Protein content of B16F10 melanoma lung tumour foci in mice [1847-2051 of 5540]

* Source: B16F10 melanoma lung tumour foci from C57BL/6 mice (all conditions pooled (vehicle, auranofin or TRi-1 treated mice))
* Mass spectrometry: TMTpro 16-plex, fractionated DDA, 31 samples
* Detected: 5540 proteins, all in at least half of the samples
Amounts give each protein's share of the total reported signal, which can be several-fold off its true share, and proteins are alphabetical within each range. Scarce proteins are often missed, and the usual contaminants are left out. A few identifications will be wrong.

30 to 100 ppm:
Acyl-CoA dehydrogenase family member 10 (Acad10); Isobutyryl-CoA dehydrogenase, mitochondrial (Acad8); Beta-centractin (Actr1b); Mitochondrial inner membrane m-AAA protease component AFG3L2 (Afg3l2); 1-acyl-sn-glycerol-3-phosphate acyltransferase delta (Agpat4); Putative adenosylhomocysteinase 3 (Ahcyl2); Allograft inflammatory factor 1 (Aif1); Adenylate kinase isoenzyme 1 (Ak1); Alpha-1,3/1,6-mannosyltransferase ALG2 (Alg2); Ankyrin repeat and LEM domain-containing protein 2 (Ankle2); Aldehyde oxidase 3 (Aox3); Beta-2-glycoprotein 1 (Apoh); Aquaporin-5 (Aqp5); Serine/threonine-protein kinase A-Raf (Araf); Arginase-1 (Arg1).
Arginine and glutamate-rich protein 1 (Arglu1); ADP-ribosylation factor-like protein 6-interacting protein 1 (Arl6ip1); ADP-ribosylation factor-like protein 8B (Arl8b); Arpin (Arpin); ATPase family AAA domain-containing protein 3A (Atad3a); V-type proton ATPase subunit G 1 (Atp6v1g1); Copper-transporting ATPase 1 (Atp7a); Bcl-2 homologous antagonist/killer (Bak1); Myc box-dependent-interacting protein 1 (Bin1); Bridging integrator 2 (Bin2); Transcription factor BTF3 (Btf3); Transcription factor BTF3 homolog 4 (Btf3l4); Calcitonin gene-related peptide type 1 receptor (Calcrl); Calcium-regulated heat stable protein 1 (Carhsp1); E3 ubiquitin-protein ligase CBL (Cbl).
Chromobox protein homolog 5 (Cbx5); Cell division cycle and apoptosis regulator protein 1 (Ccar1); Cyclin-dependent kinase 4 inhibitor C (Cdkn2c); CUGBP Elav-like family member 1 (Celf1); Complement factor H (Cfh); Cofilin-2 (Cfl2); Coiled-coil-helix-coiled-coil-helix domain-containing protein 2 (Chchd2); Probable cytosolic iron-sulfur protein assembly protein CIAO1 (Ciao1); CDGSH iron-sulfur domain-containing protein 2 (Cisd2); Clusterin (Clu); Clustered mitochondria protein homolog (Cluh); Collagen alpha-1(XVIII) chain (Col18a1); COMM domain-containing protein 2 (Commd2); Coatomer subunit zeta-1 (Copz1); Heme A synthase COX15 (Cox15).
Protein disulfide isomerase Creld2 (Creld2); Beta-catenin-like protein 1 (Ctnnbl1); Cytochrome b-245 light chain (Cyba); Cytochrome c, somatic (Cycs); Lipoamide acyltransferase component of branched-chain alpha-keto acid dehydrogenase complex, mitochondrial (Dbt); Serine/threonine-protein kinase DCLK1 (Dclk1); Dynactin subunit 4 (Dctn4); N(G),N(G)-dimethylarginine dimethylaminohydrolase 1 (Ddah1); Dehydrogenase/reductase SDR family member 4 (Dhrs4); Disco-interacting protein 2 homolog B (Dip2b); Dynein axonemal heavy chain 3 (Dnah3); 5-hydroxymethyl-dUMP N-hydrolase (Dnph1); Dedicator of cytokinesis protein 1 (Dock1); Protein dpy-30 homolog (Dpy30); EH domain-containing protein 3 (Ehd3).
Eukaryotic translation initiation factor 1 (Eif1); Eukaryotic translation initiation factor 1A, X-chromosomal (Eif1ax); Engulfment and cell motility protein 1 (Elmo1); Elongin-B (Elob); Endoplasmic reticulum membrane protein complex subunit 7 (Emc7); ER membrane protein complex subunit 8 (Emc8); Ena/VASP-like protein (Evl); Fatty acid-binding protein, adipocyte (Fabp4); Protein FAM50A (Fam50a); F-box only protein 22 (Fbxo22); NADPH:adrenodoxin oxidoreductase, mitochondrial (Fdxr); Pre-mRNA 3'-end-processing factor FIP1 (Fip1l1); Peptidyl-prolyl cis-trans isomerase FKBP5 (Fkbp5); Ketosamine-3-kinase (Fn3krp); Ras GTPase-activating protein-binding protein 2 (G3bp2).
Lysosomal acid glucosylceramidase (Gba1); Golgi-associated plant pathogenesis-related protein 1 (Glipr2); Gephyrin (Gphn); Glutamate-rich WD repeat-containing protein 1 (Grwd1); Glutathione S-transferase kappa 1 (Gstk1); Histone acetyltransferase type B catalytic subunit (Hat1); Haloacid dehalogenase-like hydrolase domain-containing protein 2 (Hdhd2); Adenosine 5'-monophosphoramidase HINT2 (Hint2); Heme oxygenase 2 (Hmox2); Protein Hook homolog 3 (Hook3); Haptoglobin (Hp); Interferon-induced protein with tetratricopeptide repeats 2 (Ifit2); Pro-interleukin-16 (Il16); Phosphatidylinositol 3,4,5-trisphosphate 5-phosphatase 1 (Inpp5d); Integrin alpha-6 (Itga6).
Integrin alpha-L (Itgal); Inter-alpha-trypsin inhibitor heavy chain H1 (Itih1); Inter alpha-trypsin inhibitor, heavy chain 4 (Itih4); Jupiter microtubule associated homolog 1 (Jpt1); Kinase suppressor of Ras 1 (Ksr1); Laminin subunit alpha-2 (Lama2); La-related protein 1 (Larp1); Protein LSM14 homolog A (Lsm14a); Lymphatic vessel endothelial hyaluronic acid receptor 1 (Lyve1); MAP7 domain-containing protein 1 (Map7d1); Protein MEMO1 (Memo1); Hepatocyte growth factor receptor (Met); Mixed lineage kinase domain-like protein (Mlkl); Macrophage-expressed gene 1 protein (Mpeg1); MAGUK p55 subfamily member 2 (Mpp2).
Macrophage mannose receptor 1 (Mrc1); Myeloid-associated differentiation marker (Myadm); Myosin-11 (Myh11); N-alpha-acetyltransferase 10 (Naa10); Nucleosome assembly protein 1-like 1 (Nap1l1); E3 ubiquitin-protein ligase NEDD4-like (Nedd4l); Cysteine desulfurase (Nfs1); MKI67 FHA domain-interacting nucleolar phosphoprotein (Nifk); NmrA-like family domain-containing protein 1 (Nmral1); GTPase NRas (Nras); Nuclear pore complex protein Nup107 (Nup107); Ig gamma-3 chain C region (P03987); Polyadenylate-binding protein 2 (Pabpn1); Palladin (Palld); Protein PBDC1 (Pbdc1).
Prenylcysteine oxidase 1 (Pcyox1); Pescadillo homolog (Pes1); Prefoldin subunit 6 (Pfdn6); Membrane-associated progesterone receptor component 2 (Pgrmc2); GPI-anchor transamidase component PIGS (Pigs); Serine/threonine-protein kinase N1 (Pkn1); 1-phosphatidylinositol 4,5-bisphosphate phosphodiesterase gamma-2 (Plcg2); 5'-3' exonuclease PLD4 (Pld4); Plexin-A1 (Plxna1); Polyribonucleotide nucleotidyltransferase 1, mitochondrial (Pnpt1); Protein phosphatase methylesterase 1 (Ppme1); Protein phosphatase inhibitor 2 (Ppp1r2); Serine/threonine-protein phosphatase 4 regulatory subunit 3A (Ppp4r3a); Serine/threonine-protein phosphatase 6 catalytic subunit (Ppp6c); Lysosomal Pro-X carboxypeptidase (Prcp).
Bone marrow proteoglycan (Prg2); Protein arginine N-methyltransferase 5 (Prmt5); Phosphoribosyl pyrophosphate synthase-associated protein 1 (Prpsap1); Polypyrimidine tract-binding protein 3 (Ptbp3); Tyrosine-protein phosphatase non-receptor type 1 (Ptpn1); Rab3 GTPase-activating protein catalytic subunit (Rab3gap1); DNA repair protein RAD50 (Rad50); mRNA export factor (Rae1); Serine hydrolase RBBP9 (Rbbp9); RNA-binding protein 12 (Rbm12); Reticulocalbin-3 (Rcn3); Replication factor C subunit 4 (Rfc4); E3 ubiquitin-protein ligase RNF114 (Rnf114); Regulation of nuclear pre-mRNA domain-containing protein 1B (Rprd1b); Small ribosomal subunit protein uS19 (Rps15).
Reticulon-3 (Rtn3); Rotatin (Rttn); Protein S100-A1 (S100a1); Specifically androgen-regulated gene protein (Sarg); Ribosome maturation protein SBDS (Sbds); Sec1 family domain-containing protein 1 (Scfd1); Secernin-1 (Scrn1); Protein SEC13 homolog (Sec13); Translocation protein SEC63 homolog (Sec63); Protein sel-1 homolog 1 (Sel1l); Selenoprotein F (Selenof); Splicing factor 3B subunit 5 (Sf3b5); 14-3-3 protein sigma (Sfn); Small glutamine-rich tetratricopeptide repeat-containing protein alpha (Sgta); Endophilin-B2 (Sh3glb2).
Solute carrier family 12 member 2 (Slc12a2); Band 3 anion transport protein (Slc4a1); Structural maintenance of chromosomes protein 2 (Smc2); Structural maintenance of chromosomes protein 4 (Smc4); U5 small nuclear ribonucleoprotein 40 kDa protein (Snrnp40); Sorting nexin-12 (Snx12); Serine palmitoyltransferase 2 (Sptlc2); Signal recognition particle subunit SRP68 (Srp68); Translocon-associated protein subunit alpha (Ssr1); Translocon-associated protein subunit gamma (Ssr3); Signal transducer and activator of transcription 5B (Stat5b); Dolichyl-diphosphooligosaccharide--protein glycosyltransferase subunit STT3B (Stt3b); Synaptogyrin-1 (Syngr1); Synaptophysin-like protein 1 (Sypl1); Serine/threonine-protein kinase TAO3 (Taok3).
Tubulin-specific chaperone C (Tbcc); Treacle protein (Tcof1); Mitochondrial import inner membrane translocase subunit TIM44 (Timm44); Mitochondrial import inner membrane translocase subunit TIM50 (Timm50); Translation machinery-associated protein 7 (Tma7); Calcium load-activated calcium channel (Tmco1); Transmembrane emp24 domain-containing protein 4 (Tmed4); Transmembrane emp24 domain-containing protein 5 (Tmed5); Toll-interacting protein (Tollip); Multifunctional methyltransferase subunit TRM112-like protein (Trmt112); Tetraspanin-7 (Tspan7); Tubulin--tyrosine ligase-like protein 12 (Ttll12); U2 snRNP-associated SURP motif-containing protein (U2surp); Ubiquitin domain-containing protein UBFD1 (Ubfd1); Ubiquitin-like protein 4A (Ubl4a).
UDP-glucuronosyltransferase 1A7 (Ugt1a7); Uridine phosphorylase 1 (Upp1); Uracil phosphoribosyltransferase homolog (Uprt); Vesicle-associated membrane protein 8 (Vamp8); Prefoldin subunit 3 (Vbp1); Vacuolar protein sorting-associated protein 26B (Vps26b); WASH complex subunit 5 (Washc5); WD repeat-containing protein 11 (Wdr11); Zinc finger CCCH domain-containing protein 18 (Zc3h18); Zinc finger protein ZPR1 (Zpr1).